Aedes aegypti AAEL011136 (ATPase ASNA1 homolog)

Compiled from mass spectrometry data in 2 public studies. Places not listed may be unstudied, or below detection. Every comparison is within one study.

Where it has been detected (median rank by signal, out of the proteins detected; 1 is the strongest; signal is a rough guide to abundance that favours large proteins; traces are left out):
- Aag-2 cells | rank 660 of 1400 (1 study)
- Aag-2 cells (Aedes aegypti with Chikungunya virus) | rank 840 of 1300 (1 study)
- midgut | rank 1800 of 2900 (1 study)